Sus scrofa TBCB (Cytoskeleton-associated protein 1)

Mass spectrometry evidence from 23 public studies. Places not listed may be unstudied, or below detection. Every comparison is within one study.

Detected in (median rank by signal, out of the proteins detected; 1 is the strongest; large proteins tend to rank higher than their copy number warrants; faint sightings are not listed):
• oocytes; rank 640 of 1700 (1 study)
• pancreatic ductal organoids; rank 1500 of 8300 (1 study)
• artery; rank 810 of 2100 (1 study)
• skeletal muscle; rank 980 of 3000 (1 study)
• endometrium; rank 1300 of 5100 (1 study)
• lung; rank 1200 of 4600 (1 study)
• caudate nucleus; rank 1300 of 5100 (1 study)
• pancreas; rank 1500 of 6500 (2 studies, 1300 to 1700)
• longissimus dorsi muscle; rank 1300 of 5100 (1 study)
• cerebral cortex; rank 1300 of 4600 (1 study)
• pituitary gland; rank 1600 of 6400 (1 study)
• lung; rank 1500 of 4200 (2 studies, 1500 to 1600)
• heart left ventricle; rank 1500 of 3500 (1 study)
• peripheral blood mononuclear cells; rank 1500 of 2800 (1 study)
• fermented sausage (Sus scrofa with Lactococcus lactis); rank 1200 of 1900 (1 study)
• liver; rank 2200 of 5600 (1 study)
• left atrium; rank 2300 of 5200 (1 study)
• lung lower lobe; rank 1800 of 3200 (1 study)
• left ventricle; rank 2300 of 5000 (1 study)
• lung upper lobe; rank 1800 of 2900 (1 study)
• granulosa cells; rank 2000 of 3100 (1 study)
• right atrium; rank 2500 of 5200 (1 study)
• right ventricle; rank 2600 of 5000 (1 study)
• kidney; rank 2300 of 3300 (1 study)
• anterior pituitary cells; rank 3600 of 6400 (1 study)

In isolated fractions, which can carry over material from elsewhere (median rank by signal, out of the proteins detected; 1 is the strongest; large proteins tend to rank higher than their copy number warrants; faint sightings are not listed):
• artery, decellularized extracellular matrix; rank 190 of 2400 (1 study)

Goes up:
• 240 days vs 60 days of age — backfat of Ningxiang barrow pigs — 1.3× (n=3)